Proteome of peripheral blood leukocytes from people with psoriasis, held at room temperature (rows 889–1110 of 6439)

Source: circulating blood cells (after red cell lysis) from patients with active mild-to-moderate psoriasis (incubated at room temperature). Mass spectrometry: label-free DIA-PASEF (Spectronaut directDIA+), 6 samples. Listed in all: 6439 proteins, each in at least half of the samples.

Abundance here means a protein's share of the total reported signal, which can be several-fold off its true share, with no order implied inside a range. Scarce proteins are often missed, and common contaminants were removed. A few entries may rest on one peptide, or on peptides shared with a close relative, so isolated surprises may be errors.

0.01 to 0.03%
gene	protein_id	description
ABI1	Q8IZP0	Abl interactor 1
ACAP1	Q15027	Arf-GAP with coiled-coil, ANK repeat and PH domain-containing protein 1
ACAT1	P24752	Acetyl-CoA acetyltransferase, mitochondrial
ACTBL2	Q562R1	Beta-actin-like protein 2
AGL	P35573	Glycogen debranching enzyme
AK3	Q9UIJ7	GTP:AMP phosphotransferase AK3, mitochondrial
AMPD2	Q01433	AMP deaminase 2
AP1M1	Q9BXS5	AP-1 complex subunit mu-1
AP2A1	O95782	AP-2 complex subunit alpha-1
AP2M1	Q96CW1	AP-2 complex subunit mu
APCS	P02743	Serum amyloid P-component
APPL1	Q9UKG1	DCC-interacting protein 13-alpha
ARF5	P84085	ADP-ribosylation factor 5
ARHGAP25	P42331	Rho GTPase-activating protein 25
ARHGEF2	Q92974	Rho guanine nucleotide exchange factor 2
ARHGEF6	Q15052	Rho guanine nucleotide exchange factor 6
ARL8A	Q96BM9	ADP-ribosylation factor-like protein 8A
ATG4D	Q86TL0	Cysteine protease ATG4D
ATG7	O95352	Ubiquitin-like modifier-activating enzyme ATG7
ATP2A2	P16615	Sarcoplasmic/endoplasmic reticulum calcium ATPase 2
ATP5ME	P56385	ATP synthase F(0) complex subunit e, mitochondrial
ATP6V1E1	P36543	V-type proton ATPase subunit E 1
BACC1	Q8IXM2	BPTF-associated chromatin complex component 1
CAVIN2	O95810	Caveolae-associated protein 2
CBR1	P16152	Carbonyl reductase [NADPH] 1
CBX3	Q13185	Chromobox protein homolog 3
CCAR2	Q8N163	Cell cycle and apoptosis regulator protein 2
CD48	P09326	CD48 antigen
CD9	P21926	CD9 antigen
CKAP4	Q07065	Cytoskeleton-associated protein 4
CNP	P09543	2',3'-cyclic-nucleotide 3'-phosphodiesterase
CSE1L	P55060	Exportin-2
CYB5B	O43169	Cytochrome b5 type B
CYTH1	K7ENQ8	Cytohesin 1
CZIB	Q9NWV4	CXXC motif containing zinc binding protein
DARS1	P14868	Aspartate--tRNA ligase, cytoplasmic
DAZAP1	Q96EP5	DAZ-associated protein 1
DCTN1	Q14203	Dynactin subunit 1
DCTN3	O75935	Dynactin subunit 3
DCXR	Q7Z4W1	L-xylulose reductase
DDX1	Q92499	ATP-dependent RNA helicase DDX1
DDX6	P26196	Probable ATP-dependent RNA helicase DDX6
DHX15	O43143	ATP-dependent RNA helicase DHX15
DMTN	Q08495	Dematin
ECH1	Q13011	Delta(3,5)-Delta(2,4)-dienoyl-CoA isomerase, mitochondrial
EIF3B	P55884	Eukaryotic translation initiation factor 3 subunit B
EIF3I	Q13347	Eukaryotic translation initiation factor 3 subunit I
EIF4G2	P78344	Eukaryotic translation initiation factor 4 gamma 2
EIF6	P56537	Eukaryotic translation initiation factor 6
EML2	O95834	Echinoderm microtubule-associated protein-like 2
EML4	Q9HC35	Echinoderm microtubule-associated protein-like 4
FAM107B	Q9H098	Protein FAM107B
FBP1	P09467	Fructose-1,6-bisphosphatase 1
FKBP3	Q00688	Peptidyl-prolyl cis-trans isomerase FKBP3
GFUS	Q13630	GDP-L-fucose synthase
GMPPB	Q9Y5P6	Mannose-1-phosphate guanylyltransferase catalytic subunit beta
GNPDA1	P46926	Glucosamine-6-phosphate deaminase 1
GPD2	P43304	Glycerol-3-phosphate dehydrogenase, mitochondrial
GSDMD	P57764	Gasdermin-D
GSS	P48637	Glutathione synthetase
HARS1	P12081	Histidine--tRNA ligase, cytoplasmic
HEBP1	Q9NRV9	Heme-binding protein 1
HGS	A0A7I2V2D8	Hepatocyte growth factor-regulated tyrosine kinase substrate
HM13	Q8TCT9	Signal peptide peptidase
HMGA1	P17096	High mobility group protein HMG-I/HMG-Y
HNRNPUL1	Q9BUJ2	Heterogeneous nuclear ribonucleoprotein U-like protein 1
HSD17B10	Q99714	3-hydroxyacyl-CoA dehydrogenase type-2
HSPA2	P54652	Heat shock-related 70 kDa protein 2
HSPA4	P34932	Heat shock 70 kDa protein 4
HYOU1	Q9Y4L1	Hypoxia up-regulated protein 1
IFI16	Q16666	Gamma-interferon-inducible protein 16
IGF2R	P11717	Cation-independent mannose-6-phosphate receptor
IGLC6/IGLC2/IGLC3	P0CF74	Immunoglobulin lambda constant 6
IPO5	O00410	Importin-5
KRAS	A0A8I5KQ21	KRAS proto-oncogene, GTPase
LAMTOR1	Q6IAA8	Ragulator complex protein LAMTOR1
LCP2	Q13094	Lymphocyte cytosolic protein 2
LGALS1	P09382	Galectin-1
LILRB2	Q8N423	Leukocyte immunoglobulin-like receptor subfamily B member 2
LRRC59	Q96AG4	Leucine-rich repeat-containing protein 59
LUC7L2	Q9Y383	Putative RNA-binding protein Luc7-like 2
MAGOHB	Q96A72	Protein mago nashi homolog 2
MAP2K1	Q02750	Dual specificity mitogen-activated protein kinase kinase 1
MARCKS	P29966	Myristoylated alanine-rich C-kinase substrate
MECP2	P51608	Methyl-CpG-binding protein 2
MOGS	Q13724	Mannosyl-oligosaccharide glucosidase
MT-CO1	P00395	Cytochrome c oxidase subunit 1
MYH11	P35749	Myosin-11
MYO18A	Q92614	Unconventional myosin-XVIIIa
NANS	Q9NR45	N-acetylneuraminate-9-phosphate synthase
NAPRT	Q6XQN6	Nicotinate phosphoribosyltransferase
NBEAL2	Q6ZNJ1	Neurobeachin-like protein 2
NCSTN	Q92542	Nicastrin
NLRC4	Q9NPP4	NLR family CARD domain-containing protein 4
NONO	Q15233	Non-POU domain-containing octamer-binding protein
NT5C2	P49902	Cytosolic purine 5'-nucleotidase
OSGEP	Q9NPF4	tRNA N6-adenosine threonylcarbamoyltransferase
PAFAH1B3	Q15102	Platelet-activating factor acetylhydrolase IB subunit alpha1
PARP1	P09874	Poly [ADP-ribose] polymerase 1
PCMT1	P22061	Protein-L-isoaspartate(D-aspartate) O-methyltransferase
PGP	A6NDG6	Glycerol-3-phosphate phosphatase
PIP4K2A	P48426	Phosphatidylinositol 5-phosphate 4-kinase type-2 alpha
PLCB2	Q00722	1-phosphatidylinositol 4,5-bisphosphate phosphodiesterase beta-2
PLEKHO2	Q8TD55	Pleckstrin homology domain-containing family O member 2
PLSCR1	O15162	Phospholipid scramblase 1
PPID	Q08752	Peptidyl-prolyl cis-trans isomerase D
PRCP	P42785	Lysosomal Pro-X carboxypeptidase
PREX1	Q8TCU6	Phosphatidylinositol 3,4,5-trisphosphate-dependent Rac exchanger 1 protein
PRKACB	P22694	cAMP-dependent protein kinase catalytic subunit beta
PSMA2	P25787	Proteasome subunit alpha type-2
PSMB6	P28072	Proteasome subunit beta type-6
PSMD11	O00231	26S proteasome non-ATPase regulatory subunit 11
PSMD2	Q13200	26S proteasome non-ATPase regulatory subunit 2
PSMD6	Q15008	26S proteasome non-ATPase regulatory subunit 6
RAB2A	P61019	Ras-related protein Rab-2A
RASSF2	P50749	Ras association domain-containing protein 2
RBP7	Q96R05	Retinoid-binding protein 7
RECQL	P46063	ATP-dependent DNA helicase Q1
REEP5	Q00765	Receptor expression-enhancing protein 5
RPL11	P62913	Large ribosomal subunit protein uL5
RPL14	P50914	Large ribosomal subunit protein eL14
RPL17	P18621	Large ribosomal subunit protein uL22
RPL24	P83731	Large ribosomal subunit protein eL24
RPS10-NUDT3	A0A1W2PQS6	Small ribosomal subunit protein eS10
RPS15A	P62244	Small ribosomal subunit protein uS8
SDHB	P21912	Succinate dehydrogenase [ubiquinone] iron-sulfur subunit, mitochondrial
SEC13	P55735	Protein SEC13 homolog
SERBP1	Q8NC51	SERPINE1 mRNA-binding protein 1
SERPINB8	P50452	Serpin B8
SF3A1	Q15459	Splicing factor 3A subunit 1
SF3B1	O75533	Splicing factor 3B subunit 1
SF3B3	Q15393	Splicing factor 3B subunit 3
SH3GL1	Q99961	Endophilin-A2
SLC25A24	Q6NUK1	Mitochondrial adenyl nucleotide antiporter SLC25A24
SLK	Q9H2G2	STE20-like serine/threonine-protein kinase
SMS	P52788	Spermine synthase
SNRPF	P62306	Small nuclear ribonucleoprotein F
SNX1	Q13596	Sorting nexin-1
SNX27	Q96L92	Sorting nexin-27
SORL1	Q92673	Sortilin-related receptor
SPCS3	P61009	Signal peptidase complex subunit 3
SRP9	P49458	Signal recognition particle 9 kDa protein
STAT3	P40763	Signal transducer and activator of transcription 3
STK24	B4DR80	non-specific serine/threonine protein kinase
SYPL1	C9JYN0	Synaptophysin like 1
SYTL1	Q8IYJ3	Synaptotagmin-like protein 1
TARS1	P26639	Threonine--tRNA ligase 1, cytoplasmic
TCEA1	P23193	Transcription elongation factor A protein 1
TMED5	Q9Y3A6	Transmembrane emp24 domain-containing protein 5
TMEM109	Q9BVC6	Voltage-gated monoatomic cation channel TMEM109
TMEM30A	Q9NV96	Cell cycle control protein 50A
TRIM28	Q13263	Transcription intermediary factor 1-beta
UBA6	A0AVT1	Ubiquitin-like modifier-activating enzyme 6
UFC1	Q9Y3C8	Ubiquitin-fold modifier-conjugating enzyme 1
VARS1	P26640	Valine--tRNA ligase
VAV1	P15498	Proto-oncogene vav
VPS29	Q9UBQ0	Vacuolar protein sorting-associated protein 29
YARS1	P54577	Tyrosine--tRNA ligase, cytoplasmic

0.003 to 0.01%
gene	protein_id	protein
ACAT2	Q9BWD1	Acetyl-CoA acetyltransferase, cytosolic
AKR1B1	P15121	Aldo-keto reductase family 1 member B1
ALDOC	P09972	Fructose-bisphosphate aldolase C
ASAP1	Q9ULH1	Arf-GAP with SH3 domain, ANK repeat and PH domain-containing protein 1
ATG3	Q9NT62	Ubiquitin-like-conjugating enzyme ATG3
ATP5MF	P56134	ATP synthase F(0) complex subunit f, mitochondrial
BROX	Q5VW32	BRO1 domain-containing protein BROX
C1QBP	Q07021	Complement component 1 Q subcomponent-binding protein, mitochondrial
C3	P01024	Complement C3
CBL	P22681	E3 ubiquitin-protein ligase CBL
COPG1	Q9Y678	Coatomer subunit gamma-1
CRKL	P46109	Crk-like protein
CTSB	P07858	Cathepsin B
DPY30	Q9C005	Protein dpy-30 homolog
EIF1AX	P47813	Eukaryotic translation initiation factor 1A, X-chromosomal
EPRS1	P07814	Bifunctional glutamate/proline--tRNA ligase
ETF1	P62495	Eukaryotic peptide chain release factor subunit 1
ETFA	P13804	Electron transfer flavoprotein subunit alpha, mitochondrial
F11R	Q9Y624	Junctional adhesion molecule A
GIT2	Q14161	ARF GTPase-activating protein GIT2
GNA13	Q14344	Guanine nucleotide-binding protein subunit alpha-13
GOT1	P17174	Aspartate aminotransferase, cytoplasmic
GPX4	P36969	Phospholipid hydroperoxide glutathione peroxidase GPX4
GRK6	P43250	G protein-coupled receptor kinase 6
HDGFL2	Q7Z4V5	Hepatoma-derived growth factor-related protein 2
HIDE1	A8MVS5	Protein HIDE1
HNRNPF	P52597	Heterogeneous nuclear ribonucleoprotein F
HNRNPH3	P31942	Heterogeneous nuclear ribonucleoprotein H3
ITGB1	P05556	Integrin beta-1
KIF1B	O60333	Kinesin-like protein KIF1B
LBR	Q14739	Delta(14)-sterol reductase LBR
LRRFIP2	Q9Y608	Leucine-rich repeat flightless-interacting protein 2
MLEC	Q14165	Malectin
MOB4	Q9Y3A3	MOB-like protein phocein
NASP	P49321	Nuclear autoantigenic sperm protein
NOTCH2	Q04721	Neurogenic locus notch homolog protein 2
PIK3R1	P27986	Phosphatidylinositol 3-kinase regulatory subunit alpha
PPM1B	O75688	Protein phosphatase 1B
PPP3R1	P63098	Calcineurin subunit B type 1
PRDX4	Q13162	Peroxiredoxin-4
PRKCB	P05771	Protein kinase C beta type
PRPF19	Q9UMS4	Pre-mRNA-processing factor 19
PSMB8	P28062	Proteasome subunit beta type-8
PTPN23	Q9H3S7	Tyrosine-protein phosphatase non-receptor type 23
RAB8B	Q92930	Ras-related protein Rab-8B
RALY	Q9UKM9	RNA-binding protein Raly
RANBP2	P49792	E3 SUMO-protein ligase RanBP2
RPL10	P27635	Large ribosomal subunit protein uL16
RPL26	P61254	Large ribosomal subunit protein uL24
RPS7	P62081	Small ribosomal subunit protein eS7
SAFB	Q15424	Scaffold attachment factor B1
SCP2	P22307	Sterol carrier protein 2
SELENBP1	Q13228	Methanethiol oxidase
SEPTIN5	G3XAH0	Septin
SNRNP200	O75643	U5 small nuclear ribonucleoprotein 200 kDa helicase
STAT1	P42224	Signal transducer and activator of transcription 1-alpha/beta
TAPBP	O15533	Tapasin
TBCB	Q99426	Tubulin-folding cofactor B
TGFBRAP1	Q8WUH2	Transforming growth factor-beta receptor-associated protein 1
THBS2	P35442	Thrombospondin-2
TRIM21	P19474	E3 ubiquitin-protein ligase TRIM21
TUBB1	Q9H4B7	Tubulin beta-1 chain
VNN1	O95497	Pantetheinase
XPO4	Q9C0E2	Exportin-4